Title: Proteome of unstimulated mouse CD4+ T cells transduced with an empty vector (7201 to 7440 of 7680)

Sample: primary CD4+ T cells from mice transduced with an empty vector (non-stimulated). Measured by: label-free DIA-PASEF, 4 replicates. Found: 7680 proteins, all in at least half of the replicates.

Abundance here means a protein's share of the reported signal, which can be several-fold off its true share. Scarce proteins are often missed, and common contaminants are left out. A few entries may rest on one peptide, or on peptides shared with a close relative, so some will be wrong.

Pex19 [Q8VCI5]: 3.4 ppm; Kdelr1 [Q99JH8]: 3.4 ppm; Zfp747 [Q8BHM7]: 3.4 ppm; Mcfd2 [Q8K5B2]: 3.4 ppm; Tnks1bp1 [P58871]: 3.4 ppm; Ankrd40 [Q5SUE8]: 3.4 ppm; Ighg2b [P01867]: 3.4 ppm; Rnf113a1 [Q8R3P8]: 3.4 ppm; Gna15 [P30678]: 3.4 ppm; Abca2 [P41234]: 3.4 ppm; Trbv5 [A0A0B4J1G9]: 3.4 ppm; Sprtn [G3X912]: 3.4 ppm; Manbal [Q9D8X0]: 3.4 ppm; Fbxo9 [Q8BK06]: 3.4 ppm; Arel1 [Q8CHG5]: 3.4 ppm; H2-T24 [F8VQG4]: 3.4 ppm; Fbxo30 [Q8BJL1]: 3.3 ppm; Spin4 [Q8K1L2]: 3.3 ppm; Styx [Q60969]: 3.3 ppm; Cep83 [Q9D5R3]: 3.3 ppm.
Osbpl10 [S4R1M9]: 3.3 ppm; Fam117a [Q7TNF9]: 3.3 ppm; Mbtps2 [Q8CHX6]: 3.3 ppm; Rnf26 [Q8BUH7]: 3.3 ppm; Gm3604 [A0A087WPN2]: 3.3 ppm; Slc25a25 [A2ASZ8]: 3.3 ppm; Kif7 [B7ZNG0]: 3.3 ppm; Bin3 [Q9JI08]: 3.3 ppm; Q8C3W1 (Uncharacterized protein C1orf198 homolog): 3.3 ppm; Dock5 [B2RY04]: 3.3 ppm; Fbxo42 [Q6PDJ6]: 3.3 ppm; Msrb1 [Q9JLC3]: 3.2 ppm; Dnajb8 [A0A0N4SVT8]: 3.2 ppm; Ube2q2 [Q8K2Z8]: 3.2 ppm; Fam234b [Q8BYI8]: 3.2 ppm; Armcx3 [Q8BHS6]: 3.2 ppm; Hinfp [Q8K1K9]: 3.2 ppm; Vamp2 [P63044]: 3.2 ppm; Znf277 [E9Q6D6]: 3.2 ppm; Pof1b [Q8K4L4]: 3.2 ppm.
Tmem42 [Q9CR22]: 3.2 ppm; Wdr47 [Q8CGF6]: 3.2 ppm; Cdc7 [Q9Z0H0]: 3.2 ppm; Ghdc [Q99J23]: 3.2 ppm; Ccdc14 [Q8K2J4]: 3.2 ppm; Cd99 [Q8VCN6]: 3.2 ppm; Cd160 [O88875]: 3.2 ppm; Arf2 [Q8BSL7]: 3.1 ppm; Atxn7l3 [A2AWT3]: 3.1 ppm; Sos2 [Q02384]: 3.1 ppm; Tmem134 [Q8R0J4]: 3.1 ppm; Rab39a [Q8BHD0]: 3.1 ppm; Ngrn [Q99KS2]: 3.1 ppm; Metap1d [Q9CPW9]: 3.1 ppm; Trerf1 [Q8BXJ2]: 3.1 ppm; Trmt2b [Q8BQJ6]: 3.1 ppm; Mettl22 [Q8R1C6]: 3.1 ppm; Fhip2b [Q80YR2]: 3.1 ppm; Mical3 [Q8CJ19]: 3.1 ppm; Il12rb2 [P97378]: 3.1 ppm.
Wdr25 [E9Q349]: 3.1 ppm; Zc3hav1l [Q8BFR1]: 3.1 ppm; Q149G0 (UPF0561 protein C2orf68 homolog): 3.1 ppm; Zfp275 [G3X904]: 3.1 ppm; Gtpbp6 [Q3U6U5]: 3.1 ppm; Optn [Q8K3K8]: 3.1 ppm; Adam19 [O35674]: 3.1 ppm; Hivep1 [Q03172]: 3.1 ppm; B3galt4 [Q9Z0F0]: 3.1 ppm; Idnk [Q8R0J8]: 3 ppm; Ppl [Q9R269]: 3 ppm; Rpe [Q8VEE0]: 3 ppm; Pja1 [O55176]: 3 ppm; Armcx4 [E9PWM3]: 3 ppm; Rbbp8 [Q80YR6]: 3 ppm; Ltb4r [O88855]: 3 ppm; S100a14 [Q9D2Q8]: 3 ppm; Kmt5b [Q3U8K7]: 3 ppm; Piga [Q64323]: 3 ppm; Nek6 [Q9ES70]: 3 ppm.
Atp2a1 [Q8R429]: 3 ppm; Fbxl17 [Q9QZN1]: 3 ppm; Rassf7 [Q9DD19]: 3 ppm; R3hdm2 [Q80TM6]: 3 ppm; Tnfrsf14 [A0A1W2P7D5]: 3 ppm; Tm6sf1 [P58749]: 3 ppm; Cpeb4 [Q7TN98]: 3 ppm; Dcaf10 [A2AKB9]: 3 ppm; Lta [P09225]: 2.9 ppm; Sergef [Q80YD6]: 2.9 ppm; Rubcn [Q80U62]: 2.9 ppm; Osgepl1 [Q6PEB4]: 2.9 ppm; Get1 [Q8K0D7]: 2.9 ppm; Irf7 [P70434]: 2.9 ppm; Tacc2 [A0A140LIJ2]: 2.9 ppm; Abcg2 [Q7TMS5]: 2.9 ppm; Slc19a2 [Q9EQN9]: 2.9 ppm; Tgfbr3 [O88393]: 2.9 ppm; Enkd1 [Q7TSV9]: 2.9 ppm; Abhd18 [Q8C1A9]: 2.9 ppm.
Dnmbp [Q6TXD4]: 2.9 ppm; G2e3 [Q5RJY2]: 2.9 ppm; Klrk1 [O54709]: 2.9 ppm; Plcb2 [A3KGF7]: 2.9 ppm; Tfcp2 [Q9ERA0]: 2.9 ppm; Cep44 [Q5HZK1]: 2.9 ppm; Slc49a4 [Q8BFQ6]: 2.9 ppm; Csnk1e [Q9JMK2]: 2.9 ppm; Dolpp1 [Q9JMF7]: 2.9 ppm; Gm14410 [A2ARW1]: 2.9 ppm; Maml1 [Q6T264]: 2.8 ppm; Slc25a42 [Q8R0Y8]: 2.8 ppm; Gemin7 [Q9CWY4]: 2.8 ppm; C2cd2 [E9Q3C1]: 2.8 ppm; Oxr1 [Q4KMM3]: 2.8 ppm; Dcun1d3 [Q8K0V2]: 2.8 ppm; Stk25 [Q9Z2W1]: 2.8 ppm; Abhd13 [Q80UX8]: 2.8 ppm; Map2 [P20357]: 2.8 ppm; Tmsb15b1 [A2AF33]: 2.8 ppm.
Trim26 [Q99PN3]: 2.8 ppm; Ctso [Q8BM88]: 2.8 ppm; Sbno2 [Q7TNB8]: 2.8 ppm; Zbtb38 [Q3LR78]: 2.8 ppm; Lancl3 [Q8CD19]: 2.8 ppm; Aldh1l2 [Q8K009]: 2.8 ppm; Q8BN57 (Protein C3orf33 homolog): 2.8 ppm; Gm49359 [Q14DI0]: 2.8 ppm; Arhgap21 [Q6DFV3]: 2.8 ppm; Tusc1 [Q673H1]: 2.7 ppm; Casd1 [Q7TN73]: 2.7 ppm; Rhob [P62746]: 2.7 ppm; Trav8-1 [A0A075B641]: 2.7 ppm; Tjp3 [Q921G9]: 2.7 ppm; Adcy3 [Q8VHH7]: 2.7 ppm; Brk1 [Q91VR8]: 2.7 ppm; Plekha7 [A0A0U1RPA0]: 2.7 ppm; Atp11a [P98197]: 2.7 ppm; Pla2g12a [Q9EPR2]: 2.7 ppm; Fastkd1 [Q6DI86]: 2.7 ppm.
Fam120b [Q6RI63]: 2.7 ppm; Dusp3 [Q9D7X3]: 2.7 ppm; Sav1 [Q8VEB2]: 2.7 ppm; Insr [P15208]: 2.7 ppm; Fbh1 [Q8K2I9]: 2.7 ppm; Zfp958 [F6R9A8]: 2.7 ppm; Fam8a1 [Q3URQ4]: 2.7 ppm; Ccdc91 [Q9D8L5]: 2.7 ppm; Zbtb25 [G3UW50]: 2.7 ppm; Igf2bp2 [Q5SF07]: 2.7 ppm; Trdc [A0A0G2JEU3]: 2.7 ppm; Lysmd3 [Q99LE3]: 2.6 ppm; Tp53bp2 [Q8CG79]: 2.6 ppm; Sema4c [Q64151]: 2.6 ppm; Rilpl1 [Q9JJC6]: 2.6 ppm; Slc35e2a [Q8C811]: 2.6 ppm; Tomm6 [Q9CQN3]: 2.6 ppm; B4galt3 [Q91YY2]: 2.6 ppm; Ccr8 [P56484]: 2.6 ppm; Ccdc77 [Q9CZH8]: 2.6 ppm.
Mocs1 [Q5RKZ7]: 2.6 ppm; Bhmt [O35490]: 2.6 ppm; Ptpn5 [P54830]: 2.6 ppm; Usp33 [Q8R5K2]: 2.6 ppm; Hist1h2bp [Q8CGP2]: 2.6 ppm; Spop [Q6ZWS8]: 2.6 ppm; Capns2 [Q9D7J7]: 2.6 ppm; Iqce [Q6PCQ0]: 2.6 ppm; Cpd [O89001]: 2.6 ppm; Esrrb [Q61539]: 2.6 ppm; Noct [O35710]: 2.6 ppm; Lrrc20 [Q8CI70]: 2.6 ppm; Cd274 [Q9EP73]: 2.5 ppm; Wrn [O09053]: 2.5 ppm; Ttc39c [Q8VE09]: 2.5 ppm; Cnih4 [Q9CX13]: 2.5 ppm; Cep57l1 [Q8VDS7]: 2.5 ppm; Itih1 [Q61702]: 2.5 ppm; Znf318 [Q99PP2]: 2.5 ppm; Tgfbrap1 [Q3UR70]: 2.5 ppm.
Tmem50a [Q9CXL1]: 2.5 ppm; Ttc19 [Q8CC21]: 2.5 ppm; Pkp4 [Q68FH0]: 2.5 ppm; Snrnp48 [Q9D361]: 2.5 ppm; Mpp2 [Q9WV34]: 2.5 ppm; Cracr2a [Q3UP38]: 2.5 ppm; Ell2 [Q3UKU1]: 2.5 ppm; Yod1 [Q8CB27]: 2.5 ppm; Apc [Q61315]: 2.5 ppm; Fancg [Q9EQR6]: 2.5 ppm; Znf653 [Q6YND2]: 2.5 ppm; Snrk [Q8VDU5]: 2.5 ppm; Rab3ip [Q68EF0]: 2.5 ppm; TCAIM [Q66JZ4]: 2.4 ppm; Rnf168 [Q80XJ2]: 2.4 ppm; Znf431 [E9QAG8]: 2.4 ppm; Etfbkmt [Q80ZM3]: 2.4 ppm; Znf703 [P0CL69]: 2.4 ppm; Dcaf15 [Q6PFH3]: 2.4 ppm; Phkb [Q7TSH2]: 2.4 ppm.
Fbxo21 [Q8VDH1]: 2.4 ppm; Zscan29 [A2ARU5]: 2.4 ppm; Ifi211 [P0DOV1]: 2.4 ppm; Irs2 [P81122]: 2.4 ppm; Tnfrsf1a [P25118]: 2.4 ppm; Rnf185 [Q91YT2]: 2.4 ppm; Sall2 [A0A2I3BQV4]: 2.4 ppm; Zfyve16 [Q80U44]: 2.4 ppm; 4933427D14Rik [A0A0R4J1C3]: 2.4 ppm; Itgae [Q60677]: 2.3 ppm; 5730455P16Rik [J3KMQ6]: 2.3 ppm; Vps13b [Q80TY5]: 2.3 ppm; Plekhm1 [Q7TSI1]: 2.3 ppm; Agpat2 [Q8K3K7]: 2.3 ppm; Csad [Q9DBE0]: 2.3 ppm; Bcl9 [Q9D219]: 2.3 ppm; Tor1aip2 [Q8BYU6]: 2.3 ppm; Bdp1 [Q571C7]: 2.3 ppm; Spidr [Q8BGX7]: 2.3 ppm; Dpy19l4 [A2AJQ3]: 2.3 ppm.
Clip2 [Q9Z0H8]: 2.3 ppm; Ttc17 [E9PVB5]: 2.3 ppm; Ift20 [Q61025]: 2.3 ppm; Crat [P47934]: 2.3 ppm; Alas1 [Q8VC19]: 2.3 ppm; Stxbp1 [O08599]: 2.3 ppm; Sppl2b [Q3TD49]: 2.3 ppm; Unkl [Q5FWH2]: 2.2 ppm; Sema7a [Q9QUR8]: 2.2 ppm; Tgif2 [Q8C0Y1]: 2.2 ppm; Znf652 [Q5DU09]: 2.2 ppm; H2-DMb1 [P35737]: 2.2 ppm; Asph [Q8BSY0]: 2.2 ppm; Nsg2 [P47759]: 2.2 ppm; Triap1 [Q9D8Z2]: 2.2 ppm; Glce [Q9EPS3]: 2.2 ppm; Zfp748 [Q7TPL6]: 2.2 ppm; Grk5 [Q8VEB1]: 2.2 ppm; Chst14 [Q80V53]: 2.2 ppm; Sesn2 [P58043]: 2.2 ppm.